**Small molecules identified in a grain-based beverage by LC-MS/MS**

A grain- or grass-based beverage was extracted with ethanol and analysed by reversed-phase liquid chromatography with tandem mass spectrometry in positive ion mode. Compounds were named by matching their fragmentation spectra to reference libraries, so the list covers only molecules that ionise well and have library matches.

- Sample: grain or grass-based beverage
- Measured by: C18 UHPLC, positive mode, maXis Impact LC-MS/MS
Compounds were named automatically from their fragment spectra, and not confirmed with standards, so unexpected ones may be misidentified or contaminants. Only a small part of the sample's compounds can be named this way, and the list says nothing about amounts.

- 1-beta-D-Glucopyranosyl-tryptophan
- Feruloylagmatine
- Feruloyltyramine
- Glycerophosphocholine
- Riboflavin
- Tetrahydroharman-3-carboxylic acid
- Tryptophan
- Tyrosine

Feruloylagmatine is a hydroxycinnamic acid amide typical of barley and other cereals, and tetrahydroharman-3-carboxylic acid is a beta-carboline that forms from tryptophan in fermented and processed foods such as beer. Riboflavin and glucosylated tryptophan are also common in malt-based drinks.